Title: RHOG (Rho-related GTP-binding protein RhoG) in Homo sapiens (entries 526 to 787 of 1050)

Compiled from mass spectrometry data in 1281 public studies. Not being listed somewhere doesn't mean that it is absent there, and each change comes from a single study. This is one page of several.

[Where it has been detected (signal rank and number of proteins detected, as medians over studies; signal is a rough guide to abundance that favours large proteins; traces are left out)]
• EBC-1 cells | rank 2000 of 5000 (2 studies, 1700 to 2300)
• DKFZ-BT66 cells | rank 2200 of 5700 (1 study)
• OE19 cells | rank 1600 of 3200 (1 study)
• induced neurons | rank 2500 of 7800 (2 studies, 1100 to 4000)
• adipocytes | rank 1600 of 3000 (1 study)
• HFFF-TERT fibroblasts | rank 2400 of 6900 (2 studies, 2100 to 2600)
• colon submucosa/wall | rank 1600 of 3000 (1 study)
• intestinal epithelial cell monolayers | rank 2100 of 5500 (1 study)
• myocardium | rank 2200 of 6000 (1 study)
• ovarian clear cell carcinoma cells | rank 2200 of 6100 (1 study)
• RPTEC/TERT1 cells | rank 1700 of 3300 (2 studies, 1600 to 1800)
• KYSE-270 cells | rank 2600 of 8300 (1 study)
• tumor pericytes | rank 2200 of 5600 (1 study)
• Hep3B2.1-7 cells | rank 2300 of 6600 (1 study)
• hepatic progenitor cells | rank 1700 of 3400 (1 study)
• A549 cells (Homo sapiens with Human adenovirus C serotype 5) | rank 2200 of 5600 (1 study)
• adrenal medulla | rank 1400 of 2400 (1 study)
• tear fluid | rank 1700 of 3200 (2 studies, 1500 to 1800)
• MCF-7 cells | rank 2100 of 5400 (22 studies, middle half 1800 to 3100)
• SK-N-SH cells (Homo sapiens with West Nile virus) | rank 1600 of 3200 (1 study)
• SK-N-SH cells (Homo sapiens with Japanese encephalitis virus) | rank 1600 of 3200 (1 study)
• SF188 cells | rank 1500 of 2800 (1 study)
• B cells | rank 1600 of 2900 (3 studies, 390 to 3400)
• H226 cells | rank 1600 of 3100 (1 study)
• HK-2 cells | rank 2000 of 4600 (2 studies, 1300 to 2700)
• MRC-5 cells | rank 2000 of 4700 (2 studies, 1800 to 2200)
• HFFF2 cells (Homo sapiens with Human betaherpesvirus 5) | rank 2400 of 6800 (1 study)
• SK-N-SH cells | rank 1700 of 3300 (1 study)
• 1BR3-hTERT cells | rank 2500 of 7400 (1 study)
• HK-2 cells (Homo sapiens with Severe acute respiratory syndrome coronavirus 2) | rank 1900 of 4300 (1 study)
• LN-18 cells | rank 1400 of 2300 (1 study)
• MCF7 and T47D cells | rank 2500 of 7400 (1 study)
• Huh7 cells (Homo sapiens with Severe acute respiratory syndrome coronavirus 2) | rank 2300 of 5900 (2 studies, 2200 to 2400)
• A375R cells | rank 2200 of 5600 (1 study)
• EGI-1 cells | rank 2300 of 5800 (1 study)
• retina | rank 1900 of 4100 (2 studies, 1100 to 2700)
• embryonic stem cells | rank 2500 of 7100 (6 studies, 580 to 4600)
• kidney tubular epithelial cells | rank 2900 of 9200 (1 study)
• retinal pigment epithelium | rank 2500 of 7100 (1 study)
• heart left ventricle | rank 2000 of 4300 (4 studies, 1000 to 2600)
• HEK293 cells | rank 2400 of 6500 (38 studies, middle half 1800 to 2900)
• SK-MEL-239 cells | rank 2100 of 4700 (1 study)
• SCaBER cells | rank 2200 of 5400 (1 study)
• HAP1 cells | rank 2500 of 7100 (10 studies, middle half 2300 to 3100)
• LN-229 cells | rank 1600 of 2900 (1 study)
• PC-3 and PC-3M cells | rank 1600 of 2600 (1 study)
• PANC-1 and stellate cell co-culture | rank 1400 of 2200 (1 study)
• cultured breast cell line | rank 2500 of 6900 (1 study)
• SW480 cells | rank 2600 of 7400 (6 studies, 1200 to 4700)
• OV81.2 cells | rank 2600 of 7200 (1 study)
• C-28/I2 cells | rank 1900 of 3800 (1 study)
• MDA-MB-415 cells | rank 1900 of 4000 (1 study)
• 786-O cells | rank 1400 of 2200 (1 study)
• cerebral organoids | rank 2700 of 7500 (3 studies, 1900 to 3500)
• H4 neuroglioma cells | rank 1800 of 3500 (1 study)
• DKFZ-BT40 cells | rank 2300 of 5600 (1 study)
• HepG2 cells | rank 2400 of 6200 (19 studies, middle half 2000 to 3000)
• differentiated neural progenitor cells | rank 2400 of 5900 (1 study)
• pancreatic β-like cell spheroids | rank 1500 of 2400 (1 study)
• UM-UC-3 cells | rank 2000 of 4100 (2 studies, 1000 to 2900)
• HepaRG cells | rank 1500 of 2200 (2 studies, 1400 to 1500)
• A1847 cells | rank 2100 of 4400 (1 study)
• MDA-MB-468 cells | rank 2300 of 5600 (5 studies, 1600 to 3400)
• right atrium | rank 2300 of 5200 (2 studies, 2200 to 2300)
• colon cancer cells | rank 2500 of 6100 (1 study)
• paraganglioma | rank 1800 of 3500 (1 study)
• RPMI-8226 cells | rank 2500 of 6200 (2 studies, 1200 to 3700)
• SH-SY5Y cells | rank 2700 of 7500 (13 studies, middle half 1900 to 3200)
• cancer cell lines | rank 2600 of 6900 (2 studies, 2200 to 3100)
• HFFF-TERT fibroblasts (Homo sapiens with Human betaherpesvirus 5) | rank 2700 of 7000 (2 studies, 2500 to 2800)
• HPAF-II cells | rank 2000 of 3800 (2 studies, 1100 to 2800)
• pancreatic neuroendocrine neoplasm | rank 2700 of 7000 (1 study)
• A549-ACE2 cells (Homo sapiens with Severe acute respiratory syndrome coronavirus 2) | rank 2400 of 5700 (3 studies, 1200 to 3000)
• intracellular in epithelial cells (Pseudomonas aeruginosa with Homo sapiens) | rank 2100 of 4200 (1 study)
• WM-266-4 cells | rank 1600 of 2500 (1 study)
• iPSC-derived cardiomyocytes | rank 2500 of 6200 (5 studies, 1800 to 3400)
• A673 cells | rank 2500 of 5900 (2 studies, 2000 to 3000)
• HPAC cells | rank 2100 of 4300 (2 studies, 1100 to 3200)
• Caco-2 cells | rank 2300 of 5200 (3 studies, 1700 to 3300)
• NALM-6 cells | rank 2900 of 8100 (1 study)
• OMM2.3 cells | rank 1900 of 3300 (1 study)
• DAOY cells | rank 2500 of 5900 (2 studies, 2300 to 2700)
• OPM-2 cells | rank 2900 of 8100 (1 study)
• liver spheroids | rank 2500 of 5900 (1 study)
• HFFF2 cells | rank 2700 of 6700 (1 study)
• iPS cells | rank 2800 of 7100 (2 studies, 2700 to 2800)
• H441 cells | rank 2800 of 7600 (3 studies, 1800 to 3000)
• iPSC-derived endothelial cells | rank 2700 of 6700 (1 study)
• sperm | rank 2300 of 5000 (4 studies, 1800 to 3100)
• OE33 cells | rank 2400 of 5500 (1 study)
• SiHa cells (Homo sapiens with Human papillomavirus type 16) | rank 2100 of 3900 (1 study)
• OVSAHO cells | rank 2300 of 5000 (1 study)
• Calu-3 cells (Homo sapiens with Severe acute respiratory syndrome coronavirus 2) | rank 2800 of 7400 (3 studies, 1700 to 2900)
• luminal progenitor cells | rank 2500 of 5800 (1 study)
• LNCaP AI cells | rank 2700 of 6700 (1 study)
• A375 cells | rank 2500 of 5900 (12 studies, middle half 1900 to 3200)
• MDA-MB-231-LM2 cells | rank 2500 of 5600 (1 study)
• T-REx-293 cells | rank 2800 of 7100 (2 studies)
• left ventricle myocardium | rank 1700 of 2700 (2 studies, 1700 to 1800)
• NCI-H929 cells | rank 3100 of 8500 (1 study)
• OECM-1 cells | rank 2700 of 6700 (1 study)
• ES-2 cells | rank 2300 of 4800 (1 study)
• Huh7 cells (Homo sapiens with MERS coronavirus) | rank 2800 of 6900 (1 study)
• OMM2.5 cells | rank 1900 of 3400 (1 study)
• A549-ACE2 cells | rank 2500 of 5700 (3 studies, 1100 to 3200)
• pancreatic islets | rank 2300 of 4700 (3 studies)
• LM2 cells | rank 2900 of 7400 (1 study)
• TIG-3 cells | rank 2800 of 6700 (1 study)
• frontal lobe | rank 1800 of 3000 (1 study)
• bone marrow stromal cells | rank 1800 of 2800 (2 studies, 920 to 2700)
• kidney cortex | rank 1900 of 3100 (3 studies, 390 to 2300)
• left ventricle | rank 2400 of 5000 (5 studies, 2200 to 3500)
• HPNE cells | rank 2400 of 4900 (1 study)
• cartilage chondrocytes | rank 1900 of 3100 (1 study)
• primary hepatocytes | rank 2500 of 5400 (2 studies, 2300 to 2800)
• HepAD38 cells | rank 2300 of 4400 (1 study)
• COR-L24 cells | rank 3200 of 8500 (1 study)
• patient-derived glioblastoma cells | rank 2200 of 4100 (1 study)
• metastatic pancreatic ductal adenocarcinoma tumor | rank 2900 of 7000 (1 study)
• iPSC-derived myoblasts | rank 2600 of 5700 (1 study)
• epithelium overlying fibroblastic foci | rank 1700 of 2500 (1 study)
• JHOC-5 cells | rank 2900 of 6900 (2 studies, 2800 to 3000)
• 92-1 cells | rank 1900 of 2900 (1 study)
• SK-BR-3 cells | rank 2600 of 5600 (3 studies, 2000 to 3200)
• MO3.13 cells | rank 2000 of 3200 (1 study)
• induced pluripotent stem cells | rank 3100 of 7800 (13 studies, middle half 1500 to 3500)
• NB1 cells | rank 3200 of 8300 (2 studies, 2800 to 3600)
• SK-N-SH cells (Homo sapiens with Severe acute respiratory syndrome coronavirus 2) | rank 2400 of 4600 (1 study)
• VL-17A cells | rank 2800 of 6100 (1 study)
• muscle-tendon tissue | rank 2000 of 3000 (1 study)
• A2780 cells | rank 2900 of 6300 (2 studies, 2500 to 3200)
• HLE-B3 cells | rank 2400 of 4600 (1 study)
• HEK293T cells | rank 2800 of 6200 (29 studies, middle half 2000 to 3200)
• HSC-6 cells | rank 2000 of 3200 (1 study)
• LGG275 astrocytoma cells | rank 2600 of 5300 (1 study)
• osteosarcoma cells | rank 3000 of 7100 (1 study)
• NBL-S cells | rank 2200 of 3900 (1 study)
• Huh7 xenograft tumor (Homo sapiens with Mus musculus) | rank 2400 of 4400 (1 study)
• SQ20B cells | rank 2100 of 3200 (1 study)
• MEL202 R625G-DEG cells | rank 3200 of 7900 (1 study)
• epidermis of skin equivalent | rank 2200 of 3700 (1 study)
• iPSC-derived astrocytes (Homo sapiens with JC polyomavirus) | rank 3200 of 7600 (1 study)
• SK-N-BE(2) cells | rank 2900 of 6600 (2 studies, 2500 to 3400)
• neural stem cells | rank 3300 of 8400 (2 studies, 2100 to 4600)
• neuroblastoma cells | rank 2300 of 3800 (1 study)
• KURAMOCHI cells | rank 2600 of 5100 (1 study)
• BT-549 cells | rank 3100 of 7000 (3 studies, 1400 to 3200)
• HFFF-TERT fibroblasts (Homo sapiens with human cytomegalovirus) | rank 3100 of 7300 (1 study)
• Caco-2 cells (Homo sapiens with Severe acute respiratory syndrome coronavirus 2) | rank 2600 of 5100 (4 studies, 1700 to 3200)
• JJN-3 cells | rank 3400 of 8400 (1 study)
• stem cell-derived cardiomyocyte aggregates | rank 2300 of 4000 (1 study)
• Huh7 cells (Homo sapiens with SARS coronavirus) | rank 3000 of 6500 (1 study)
• mesangial cells | rank 3100 of 6800 (1 study)
• LP-1 cells | rank 3400 of 8100 (1 study)
• choroid plexus organoids | rank 3000 of 6300 (1 study)
• NCI-H1650 cells | rank 2200 of 3300 (1 study)
• honeycomb cyst airway | rank 2300 of 3500 (1 study)
• HCC1937 cells | rank 2400 of 4100 (1 study)
• H1975 cells | rank 2100 of 3000 (1 study)
• hepatocytes | rank 2600 of 4800 (4 studies, 2200 to 3200)
• GP2d cells | rank 3000 of 6200 (1 study)
• kidney organoids | rank 2400 of 3800 (2 studies, 2000 to 2800)
• iPSC-derived cardiac cells | rank 3200 of 6800 (1 study)
• NT2-D1 cells | rank 2700 of 4800 (1 study)
• HFF cells infected with parasites (Toxoplasma gondii with Homo sapiens) | rank 2500 of 4000 (1 study)
• AMO-1 cells | rank 2800 of 5300 (1 study)
• iPSC-derived neural cells | rank 3600 of 8300 (1 study)
• medulloblastoma | rank 3400 of 7700 (2 studies, 3000 to 3900)
• embryoid bodies | rank 3300 of 7200 (1 study)
• Ishikawa cells | rank 2900 of 5400 (2 studies, 2400 to 3400)
• colorectal cancer organoids | rank 3100 of 6300 (2 studies, 3000 to 3300)
• BeWo b30 cells | rank 2500 of 4000 (1 study)
• skeletal muscle | rank 2400 of 3600 (6 studies, 880 to 3400)
• AC16 cells (Homo sapiens with Severe acute respiratory syndrome coronavirus 2) | rank 2600 of 4400 (1 study)
• cardiac organoids | rank 2900 of 5200 (2 studies, 2600 to 3200)
• LUHMES cells | rank 2800 of 4700 (2 studies, 2600 to 3000)
• SK-N-BE(2) cells (Homo sapiens with Human alphaherpesvirus 3) | rank 3100 of 5600 (1 study)
• CaOV3 cells | rank 2900 of 5000 (1 study)
• kidney tubulointerstitium | rank 3400 of 6800 (1 study)
• WaGa cells (Homo sapiens with Merkel cell polyomavirus) | rank 2700 of 4200 (1 study)
• nasal epithelium ALI culture (Homo sapiens with Severe acute respiratory syndrome coronavirus 2) | rank 2700 of 4300 (1 study)
• kidney tubules | rank 2900 of 5000 (1 study)
• 451Lu cells | rank 2600 of 4000 (1 study)
• SK-N-BE(2)-C cells | rank 2900 of 4700 (1 study)
• LNCaP cells | rank 3300 of 6300 (5 studies, 2300 to 5200)
• testis | rank 3200 of 5700 (1 study)
• nasal epithelium ALI culture | rank 2800 of 4300 (1 study)
• PNT1A cells | rank 3100 of 5300 (1 study)
• dentate gyrus | rank 3000 of 4900 (1 study)
• BEAS-2B cells | rank 3100 of 5100 (2 studies, 1500 to 4600)
• medulloblastoma tumor | rank 3900 of 8300 (1 study)
• KM12 cells | rank 3200 of 5500 (2 studies, 2400 to 4000)
• HCT-15 cells | rank 3300 of 5900 (2 studies, 3300 to 3400)
• urothelial cells (Homo sapiens with BK polyomavirus) | rank 3800 of 7500 (1 study)
• urothelial cells | rank 3800 of 7500 (1 study)
• fibroblasts (Homo sapiens with Murine respirovirus) | rank 3800 of 7300 (1 study)
• renal proximal tubular epithelial cells (Homo sapiens with BK polyomavirus) | rank 3900 of 7500 (1 study)
• iPSC-derived retinal pigment epithelium | rank 3900 of 7600 (1 study)
• renal proximal tubular epithelial cells | rank 3900 of 7500 (1 study)
• SCC13 cells | rank 3000 of 4400 (1 study)
• IGROV1 cells | rank 3400 of 5200 (1 study)
• HEK293 Flp-In cells | rank 4300 of 8400 (1 study)
• GSC456 glioblastoma stem cells | rank 3900 of 7000 (1 study)
• pancreatic duct-like organoids | rank 3400 of 5200 (2 studies, 2900 to 3900)
• stem cell-derived cerebral organoids | rank 3600 of 5600 (1 study)
• MFM223 and MDA-MB-231 cells | rank 4000 of 6900 (1 study)
• patient-derived tumoroids | rank 3900 of 6600 (1 study)
• KM12L4a cells | rank 3600 of 5600 (1 study)
• cultured adipocytes | rank 3700 of 6000 (1 study)
• NCI-H1568 cells | rank 4500 of 7200 (1 study)
• KM12C cells | rank 4400 of 6800 (1 study)
• Mast97 cells | rank 5100 of 8700 (1 study)
• KCNR cells | rank 5100 of 8700 (1 study)
• D283 Med cells | rank 5300 of 9600 (1 study)
• hESC-derived organoids | rank 4900 of 7200 (1 study)
• MAST109 cells | rank 5600 of 8700 (1 study)
• NCI-H660 cells | rank 6300 of 9500 (1 study)

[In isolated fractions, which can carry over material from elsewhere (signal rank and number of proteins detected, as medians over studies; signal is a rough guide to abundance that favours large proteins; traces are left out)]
• brain white matter, myelin | rank 49 of 4600 (1 study)
• K562 cells, mitochondria insoluble fraction | rank 60 of 2700 (1 study)
• C91/PL cells, virions (Homo sapiens with Human T-lymphotropic virus 1) | rank 54 of 2100 (1 study)
• PLB-985 cells, extracellular vesicles | rank 56 of 1500 (1 study)
• PLB-985 cells, extracellular vesicles (Homo sapiens with Aspergillus fumigatus) | rank 59 of 1500 (1 study)
• THP-1 macrophages, lipid droplets | rank 66 of 1600 (1 study)
• PANC-1 cells, extracellular vesicles | rank 97 of 2500 (1 study)
• A3.01 cells, extracellular vesicles | rank 54 of 770 (1 study)
• neuroblastoma xenograft, plasma membrane | rank 140 of 4300 (1 study)
• K562 cells, lysosomes | rank 130 of 3700 (1 study)
• SH-SY5Y cells, plasma membrane | rank 150 of 4600 (1 study)
• MCF10A cells, extracellular vesicles | rank 92 of 1500 (2 studies, 77 to 110)
• NLF cells, plasma membrane | rank 180 of 4300 (1 study)
• MOLM-14 cells, extracellular vesicles | rank 140 of 2800 (1 study)
• NBL-S cells, plasma membrane | rank 200 of 4800 (1 study)
• cingulate gyrus, sarkosyl-insoluble fraction | rank 98 of 1100 (1 study)
• MT-2 cells, extracellular vesicles (Homo sapiens with human T-lymphotropic virus 1) | rank 72 of 570 (1 study)
• ARPE-19 cells, late endosomes | rank 150 of 2400 (1 study)
• regulatory T cells, extracellular vesicles | rank 91 of 840 (1 study)
• SK-N-AS cells, plasma membrane | rank 210 of 4400 (1 study)
• ARPE-19 cells, early endosomes | rank 170 of 2600 (1 study)
• Jurkat cells, extracellular vesicles | rank 220 of 4100 (2 studies, 200 to 250)
• CD4+ T cells, extracellular vesicles | rank 110 of 1000 (1 study)
• natural killer cells, extracellular vesicles | rank 95 of 700 (1 study)
• K562 cells, lysosomal insoluble fraction | rank 220 of 3600 (1 study)
• P493-6 cells, membranes | rank 200 of 2700 (1 study)
• Ewing sarcoma xenograft tumors, plasma membrane (Homo sapiens with Mus musculus) | rank 190 of 1800 (1 study)
• K562 cells, mitochondria soluble fraction | rank 210 of 2200 (1 study)
• HIPEC cells, extracellular vesicles | rank 210 of 2200 (1 study)
• LAPC-4 cells, extracellular vesicles | rank 340 of 5600 (1 study)
• MDA-MB-231 cells, membranes | rank 300 of 4300 (1 study)
• HCT116 cells, extracellular vesicles | rank 120 of 630 (1 study)
• IMR-5 cells, plasma membrane | rank 320 of 4500 (1 study)
• SUM159PT cells, lipid droplets | rank 120 of 620 (1 study)
• CD8+ T cells, extracellular vesicles | rank 120 of 580 (1 study)
• monocytes, cell surface | rank 110 of 500 (1 study)
• neutrophils, cytosol | rank 200 of 1500 (1 study)
• K562 cells, extracellular vesicles | rank 220 of 1700 (2 studies, 180 to 260)
• SHEP21N cells, membranes | rank 300 of 3200 (1 study)
• urine, extracellular vesicles | rank 220 of 1700 (3 studies, 220 to 370)
• cardiac progenitor cells, extracellular vesicles | rank 180 of 1100 (2 studies, 150 to 210)
• B cells, cell surface | rank 110 of 380 (1 study)
• B cells, cell surface (Homo sapiens with Human gammaherpesvirus 4) | rank 120 of 410 (1 study)
• HIPEC cells, extracellular vesicles (Homo sapiens with Human betaherpesvirus 5) | rank 280 of 2300 (1 study)
• MDA-MB-231 cells, extracellular vesicles | rank 220 of 1500 (6 studies, 68 to 390)